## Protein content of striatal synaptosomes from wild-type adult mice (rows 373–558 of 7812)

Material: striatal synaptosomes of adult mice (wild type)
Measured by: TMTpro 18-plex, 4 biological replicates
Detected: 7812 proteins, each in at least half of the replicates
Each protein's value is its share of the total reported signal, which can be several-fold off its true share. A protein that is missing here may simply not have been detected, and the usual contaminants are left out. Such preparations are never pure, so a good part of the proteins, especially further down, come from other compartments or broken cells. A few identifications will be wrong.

Synaptic vesicle membrane protein VAT-1 homolog-like (Vat1l): 0.055%; Alpha-actinin-1 (Actn1): 0.055%, usual location: cytoplasm and cytoskeleton; Cytochrome c1, heme protein, mitochondrial (Cyc1): 0.055%, usual location: mitochondrion; Glycogen phosphorylase, brain form (Pygb): 0.055%; Neurofilament heavy polypeptide (Nefh): 0.054%, usual location: cytoplasm and cytoskeleton; Keratin, type II cytoskeletal 7 (Krt7): 0.054%; Succinate--CoA ligase [ADP/GDP-forming] subunit alpha, mitochondrial (Suclg1): 0.054%, usual location: mitochondrion; Tropomyosin alpha-1 chain (Tpm1): 0.054%; Ras-related protein Rab-6B (Rab6b): 0.054%, usual location: Golgi and endoplasmic reticulum; Myelin-associated glycoprotein (Mag): 0.054%, usual location: cell membrane and membrane raft; Sarcoplasmic/endoplasmic reticulum calcium ATPase 1 (Atp2a1): 0.053%, usual location: endoplasmic reticulum and sarcoplasmic reticulum membrane; Glutathione S-transferase Mu 5 (Gstm5): 0.053%, usual location: cytoplasm; Transcriptional activator protein Pur-alpha (Pura): 0.053%, usual location: nucleus; Hypoxanthine-guanine phosphoribosyltransferase (Hprt1): 0.053%, usual location: cytoplasm; Ncam1 (from geneSymbol) (uc009pjl.1): 0.052%; Fascin (Fscn1): 0.052%, usual location: cytoplasm and cytosol; Protein disulfide-isomerase (P4hb): 0.052%, usual location: endoplasmic reticulum and melanosome; cAMP and cAMP-inhibited cGMP 3',5'-cyclic phosphodiesterase 10A (Pde10a): 0.052%, usual location: cytoplasm and cytosol; Ras-related C3 botulinum toxin substrate 3 (Rac3): 0.052%, usual location: cytoplasm and endomembrane system; Ras-related protein Rap-1A (Rap1a): 0.051%, usual location: cell membrane and cell junction; Puromycin-sensitive aminopeptidase (Npepps): 0.051%, usual location: cytoplasm and cytosol; ATP synthase subunit (Atp5l): 0.051%; Tropomyosin alpha-3 chain (Tpm3): 0.051%, usual location: cytoplasm and cytoskeleton.
Alpha-actinin-4 (Actn4): 0.051%; Vesicle-associated membrane protein-associated protein A (Vapa): 0.051%, usual location: endoplasmic reticulum and cell membrane; Microtubule-associated protein 1 light chain 3 alpha (Map1lc3a): 0.051%, usual location: endomembrane system and cytoplasmic vesicle; Endophilin-A2 (Sh3gl1): 0.051%, usual location: cytoplasm and early endosome membrane; Protein kinase C gamma type (Prkcg): 0.051%, usual location: cytoplasm and perinuclear region; Fumarate hydratase, mitochondrial (Fh): 0.051%, usual location: mitochondrion and cytoplasm; Complement component 1 Q subcomponent-binding protein, mitochondrial (C1qbp): 0.05%, usual location: mitochondrion and nucleus; Destrin (Dstn): 0.05%; Ras-related protein Rab-5B (Rab5b): 0.049%, usual location: cell membrane and early endosome membrane; AP-2 complex subunit sigma (Ap2s1): 0.049%, usual location: cell membrane and membrane; Adenylate kinase isoenzyme 1 (Ak1): 0.049%, usual location: cytoplasm; CDGSH iron-sulfur domain-containing protein 1 (Cisd1): 0.049%, usual location: mitochondrion; Annexin A5 (Anxa5): 0.049%; Prohibitin-2 (Phb2): 0.049%, usual location: mitochondrion and cytoplasm; Calreticulin (Calr): 0.049%, usual location: endoplasmic reticulum and cytoplasm; Transgelin-3 (Tagln3): 0.049%; Alsin (Als2): 0.048%; Cytochrome b-c1 complex subunit 9 (Uqcr10): 0.048%, usual location: mitochondrion; Protein kinase C beta type (Prkcb): 0.048%, usual location: cytoplasm and nucleus; Synapsin-3 (Syn3): 0.048%, usual location: cytoplasmic vesicle and secretory vesicle; Solute carrier family 12 member 6 (Slc12a6): 0.047%, usual location: cell membrane and basolateral cell membrane; Guanine nucleotide-binding protein G(z) subunit alpha (Gnaz): 0.047%, usual location: membrane; Coronin-1A (Coro1a): 0.047%, usual location: cytoplasm and cytoskeleton.
Haloacid dehalogenase-like hydrolase domain-containing protein 2 (Hdhd2): 0.047%; Dynactin subunit 2 (Dctn2): 0.047%, usual location: cytoplasm and cytoskeleton; Ras-related protein Rab-5A (Rab5a): 0.047%, usual location: cell membrane and early endosome membrane; ATP synthase F(1) complex subunit gamma, mitochondrial (Atp5f1c): 0.047%, usual location: mitochondrion; S-adenosylhomocysteine hydrolase-like protein 1 (Ahcyl1): 0.046%, usual location: endoplasmic reticulum and cytoplasm; Myosin-10 (Myh10): 0.046%; Unconventional myosin-Va (Myo5a): 0.046%; Acyl carrier protein, mitochondrial (Ndufab1): 0.046%, usual location: mitochondrion; Isocitrate dehydrogenase [NAD] subunit gamma 1, mitochondrial (Idh3g): 0.046%, usual location: mitochondrion; Septin-2 (Septin2): 0.046%, usual location: cytoplasm and cytoskeleton; Succinyl-CoA:3-ketoacid coenzyme A transferase 1, mitochondrial (Oxct1): 0.046%, usual location: mitochondrion; Disks large homolog 4 (Dlg4): 0.046%, usual location: cell membrane and postsynaptic density; Ubiquitin carboxyl-terminal hydrolase 54 (Usp54): 0.045%; Putative adenosylhomocysteinase 3 (Ahcyl2): 0.045%, usual location: cytoplasm and microsome; NADH dehydrogenase [ubiquinone] iron-sulfur protein 8, mitochondrial (Ndufs8): 0.045%, usual location: mitochondrion; EH domain-containing protein 1 (Ehd1): 0.045%, usual location: recycling endosome membrane and early endosome membrane; ATP synthase F(0) complex subunit j, mitochondrial (Atp5mj): 0.045%, usual location: mitochondrion; Neurogranin (Nrgn): 0.045%, usual location: cytoplasm and synapse; Amphiphysin (Amph): 0.045%, usual location: cytoplasmic vesicle and secretory vesicle; NADH dehydrogenase [ubiquinone] 1 alpha subcomplex subunit 13 (Ndufa13): 0.045%, usual location: mitochondrion and nucleus; Leucine-rich glioma-inactivated protein 1 (Lgi1): 0.045%, usual location: secreted and synapse; Solute carrier family 2, facilitated glucose transporter member 3 (Slc2a3): 0.045%, usual location: cell membrane and perikaryon; T-complex protein 1 subunit zeta (Cct6a): 0.045%, usual location: cytoplasm.
Neurofascin (Nfasc): 0.045%; Na(+)/H(+) exchange regulatory cofactor NHE-RF1 (Nherf1): 0.045%, usual location: cytoplasm and apical cell membrane; Phosphoserine aminotransferase (Psat1): 0.044%; Mitochondrial inner membrane m-AAA protease component AFG3L2 (Afg3l2): 0.044%, usual location: mitochondrion; 480-kDa ankyrinG (Ank3): 0.044%; Ras-related protein Rab-14 (Rab14): 0.044%, usual location: recycling endosome and early endosome membrane; Ras-related protein Rab-6A (Rab6a): 0.044%, usual location: Golgi and cytoplasmic vesicle; Aldehyde dehydrogenase, mitochondrial (Aldh2): 0.044%, usual location: mitochondrion; LanC-like protein 2 (Lancl2): 0.043%, usual location: nucleus and cytoplasm; Secernin-1 (Scrn1): 0.043%, usual location: cytoplasm; Heat shock protein 105 kDa (Hsph1): 0.043%, usual location: cytoplasm and nucleus; Tropomyosin beta chain (Tpm2): 0.043%, usual location: cytoplasm and cytoskeleton; Ras-related protein Rab-7a (Rab7a): 0.043%, usual location: cytoplasmic vesicle and phagosome membrane; V-type proton ATPase subunit F (Atp6v1f): 0.043%, usual location: cytoplasmic vesicle and secretory vesicle; Mitochondrial glutamate carrier 2 (Slc25a18): 0.043%, usual location: mitochondrion; T-complex protein 1 subunit alpha (Tcp1): 0.043%, usual location: cytoplasm and cytosol; Rho GDP-dissociation inhibitor 1 (Arhgdia): 0.043%, usual location: cytoplasm; EF-hand domain-containing protein D2 (Efhd2): 0.043%, usual location: membrane raft; Hemoglobin subunit alpha (Hba): 0.043%; V-type proton ATPase 116 kDa subunit a 2 (Atp6v0a2): 0.042%, usual location: cell membrane and endosome membrane; Microfibrillar-associated protein 3-like (Mfap3l): 0.042%, usual location: cell membrane and nucleus; Protein NDRG2 (Ndrg2): 0.042%, usual location: cytoplasm and perinuclear region; Kinesin-like protein KIF2A (Kif2a): 0.042%, usual location: cytoplasm and cytoskeleton.
Proline-rich transmembrane protein 2 (Prrt2): 0.042%, usual location: cell membrane and presynaptic cell membrane; Ras-related protein Rab-2A (Rab2a): 0.042%, usual location: endoplasmic reticulum and melanosome; NADH dehydrogenase [ubiquinone] flavoprotein 2, mitochondrial (Ndufv2): 0.042%, usual location: mitochondrion; Electron transfer flavoprotein subunit alpha, mitochondrial (Etfa): 0.042%, usual location: mitochondrion; Band 4.1-like protein 1 (Epb41l1): 0.042%; Probable ATP-dependent RNA helicase DDX59 (Ddx59): 0.042%, usual location: cytoplasm and nucleus; Vesicle-associated membrane protein 2 (Vamp2): 0.042%, usual location: cytoplasmic vesicle and secretory vesicle; Carbonic anhydrase 2 (Ca2): 0.042%, usual location: cytoplasm and cell membrane; Ras-related protein Rab-2B (Rab2b): 0.042%, usual location: cell membrane and endoplasmic reticulum; SWI/SNF-related matrix-associated actin-dependent regulator of chromatin subfamily E member 1 (Smarce1): 0.041%, usual location: nucleus; Opioid-binding protein/cell adhesion molecule-like (Opcml): 0.041%; Vesicle-associated membrane protein 1 (Vamp1): 0.041%, usual location: cytoplasmic vesicle and secretory vesicle; Aldehyde dehydrogenase 1A1 (Aldh1a1): 0.041%, usual location: cytoplasm and cytosol; Dynamin-1-like protein (Dnm1l): 0.041%, usual location: cytoplasm and cytosol; Ras-related protein Rab-12 (Rab12): 0.04%, usual location: recycling endosome membrane and lysosome; ADP-ribosylation factor-like protein 8B (Arl8b): 0.04%, usual location: late endosome membrane and lysosome; Rho-related GTP-binding protein RhoB (Rhob): 0.04%, usual location: late endosome membrane and cell membrane; Ras-related protein Rab-10 (Rab10): 0.04%, usual location: cytoplasmic vesicle membrane and Golgi; Microfibril-associated glycoprotein 3 (Mfap3): 0.04%, usual location: cell membrane; Sodium-dependent dopamine transporter (Slc6a3): 0.04%, usual location: cell membrane and cell projection; Guanine nucleotide-binding protein G(i) subunit alpha-1 (Gnai1): 0.04%, usual location: nucleus and cytoplasm; Microtubule-associated protein (Map2): 0.04%; CD166 antigen (Alcam): 0.04%, usual location: cell membrane and cell projection.
Actin-related protein 3 (Actr3): 0.04%, usual location: cytoplasm and cytoskeleton; Ubiquitin thioesterase OTUB1 (Otub1): 0.04%, usual location: cytoplasm; N(G),N(G)-dimethylarginine dimethylaminohydrolase 1 (Ddah1): 0.04%; Nucleoside diphosphate kinase (Gm20390): 0.04%; Potassium voltage-gated channel subfamily A member 1 (Kcna1): 0.04%, usual location: cell membrane and cell projection; Cytoplasmic FMR1-interacting protein 2 (Cyfip2): 0.04%, usual location: cytoplasm and nucleus; GTPase NRas (Nras): 0.039%, usual location: cell membrane and Golgi; NADH dehydrogenase [ubiquinone] 1 beta subcomplex subunit 6 (Ndufb6): 0.039%, usual location: mitochondrion; Ornithine aminotransferase, mitochondrial (Oat): 0.039%, usual location: mitochondrion; NADH dehydrogenase [ubiquinone] iron-sulfur protein 5 (Ndufs5): 0.039%, usual location: mitochondrion; ATP synthase F(0) complex subunit 8 (Mtatp8): 0.039%, usual location: mitochondrion; Trifunctional enzyme subunit alpha, mitochondrial (Hadha): 0.039%, usual location: mitochondrion; Long-chain-fatty-acid--CoA ligase ACSBG1 (Acsbg1): 0.039%, usual location: cytoplasm and cytoplasmic vesicle; Dihydropyrimidinase-related protein 4 (Dpysl4): 0.039%, usual location: cytoplasm; ATP synthase F0 subunit 8 (ATP8): 0.039%; CaM kinase-like vesicle-associated protein (Camkv): 0.039%, usual location: cell membrane and cytoplasmic vesicle membrane; Clathrin light chain A (Clta): 0.039%, usual location: cytoplasmic vesicle membrane and membrane; Alpha-soluble NSF attachment protein (Napa): 0.039%, usual location: cell membrane; Alpha-actinin-3 (Actn3): 0.039%; Guanine nucleotide-binding protein subunit beta-5 (Gnb5): 0.039%, usual location: membrane; Calbindin (Calb1): 0.039%; Glycogen phosphorylase, liver form (Pygl): 0.038%, usual location: cytoplasm and cytosol; EH domain-containing protein 3 (Ehd3): 0.038%, usual location: recycling endosome membrane and cell membrane.
Ketimine reductase mu-crystallin (Crym): 0.038%, usual location: cytoplasm; Rap1 GTPase-GDP dissociation stimulator 1 (Rap1gds1): 0.038%, usual location: cytoplasm and cytosol; Rap1 GTPase-GDP dissociation stimulator 1 (Q8BKH0): 0.038%; DnaJ homolog subfamily C member 3 (Dnajc3): 0.038%, usual location: endoplasmic reticulum; Receptor-type tyrosine-protein phosphatase zeta (Ptprz1): 0.038%, usual location: cell membrane and secreted; Protein kinase C and casein kinase substrate in neurons protein 2 (Pacsin2): 0.038%, usual location: cytoplasm and cytoskeleton; Immunoglobulin superfamily member 8 (Igsf8): 0.038%, usual location: cell membrane; Cytoplasmic FMR1-interacting protein 1 (Cyfip1): 0.038%, usual location: cytoplasm and perinuclear region; Nucleoside diphosphate kinase A (Nme1): 0.037%, usual location: cytoplasm and nucleus; Glycogen phosphorylase, muscle form (Pygm): 0.037%; Down syndrome cell adhesion molecule-like protein (Dscaml1): 0.037%; Synaptogyrin-1 (Syngr1): 0.037%, usual location: cytoplasmic vesicle and secretory vesicle; GTPase HRas (Hras): 0.037%, usual location: cell membrane and Golgi; Albumin (Alb): 0.037%, usual location: secreted; Lon protease homolog, mitochondrial (Lonp1): 0.037%, usual location: mitochondrion; T-complex protein 1 subunit beta (Cct2): 0.037%, usual location: cytoplasm; Stathmin (Stmn1): 0.037%, usual location: cytoplasm and cytoskeleton; DNA topoisomerase 2-beta (Top2b): 0.037%, usual location: nucleus and nucleolus; Reticulon-4 (Rtn4): 0.037%, usual location: endoplasmic reticulum and cell membrane; Heat shock 70 kDa protein 4L (Hspa4l): 0.037%, usual location: cytoplasm and nucleus; Cathepsin D (Ctsd): 0.037%, usual location: lysosome and melanosome; Isoaspartyl peptidase/L-asparaginase (Asrgl1): 0.037%, usual location: cytoplasm; Sodium/calcium exchanger 2 (Slc8a2): 0.037%, usual location: cell membrane and basolateral cell membrane.
Sideroflexin-3 (Sfxn3): 0.037%, usual location: mitochondrion; Synaptogyrin-3 (Syngr3): 0.036%, usual location: cytoplasmic vesicle and secretory vesicle; Tubulin polymerization-promoting protein family member 3 (Tppp3): 0.036%, usual location: cytoplasm and cytoskeleton; Homer protein homolog 1 (Homer1): 0.036%, usual location: cytoplasm and postsynaptic density; Amyloid beta precursor protein binding family B member 1 (Apbb1): 0.036%, usual location: cell membrane and cytoplasm; Disks large homolog 1 (Dlg1): 0.036%, usual location: cell membrane and basolateral cell membrane; Acyl-coenzyme A thioesterase 9, mitochondrial (Acot9): 0.036%, usual location: mitochondrion; Glutamate receptor 2 (Gria2): 0.036%, usual location: cell membrane and postsynaptic cell membrane; Phosphoglycerate mutase 2 (Pgam2): 0.036%; Epidermal growth factor receptor substrate 15-like 1 (Eps15l1): 0.036%, usual location: cell membrane and nucleus; Adenylyl cyclase-associated protein 1 (Cap1): 0.036%, usual location: cell membrane; L-lactate dehydrogenase C chain (Ldhc): 0.036%, usual location: cytoplasm; V-type proton ATPase subunit H (Atp6v1h): 0.036%, usual location: cytoplasmic vesicle and clathrin-coated vesicle membrane; Alpha-adducin (Add1): 0.035%, usual location: cytoplasm and cytoskeleton; Copine-3 (Cpne3): 0.035%, usual location: nucleus and cytoplasm; Glucose 1,6-bisphosphate synthase (Pgm2l1): 0.035%, usual location: cytoplasm and cytosol; Adenylate cyclase type 6 (Adcy6): 0.035%, usual location: cell membrane and cell projection; NADH dehydrogenase [ubiquinone] 1 beta subcomplex subunit 11, mitochondrial (Ndufb11): 0.035%, usual location: mitochondrion; NADH-ubiquinone oxidoreductase chain 5 (Mtnd5): 0.035%, usual location: mitochondrion; Ankyrin repeat and sterile alpha motif domain-containing protein 1B (Anks1b): 0.035%, usual location: cytoplasm and nucleus; Guanine nucleotide-binding protein G(i) subunit alpha-3 (Gnai3): 0.035%, usual location: cytoplasm and cell membrane; Oligodendrocyte-myelin glycoprotein (Omg): 0.035%, usual location: cell membrane; Guanine nucleotide-binding protein G(i) subunit alpha-2 (Gnai2): 0.034%, usual location: cytoplasm and cytoskeleton.
Calcineurin subunit B type 1 (Ppp3r1): 0.034%, usual location: cytoplasm and cytosol; AP-3 complex subunit delta-1 (Ap3d1): 0.034%, usual location: cytoplasm and Golgi.